## Gallus gallus LOC420807, Uncharacterized protein

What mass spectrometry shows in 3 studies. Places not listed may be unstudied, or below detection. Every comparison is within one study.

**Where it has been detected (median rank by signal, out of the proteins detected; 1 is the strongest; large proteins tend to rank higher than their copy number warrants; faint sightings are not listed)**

- midbrain  #1100 of 5800 (1 study)
- chondrogenic micromass culture  #1800 of 5900 (1 study)
- liver  #3400 of 5300 (1 study)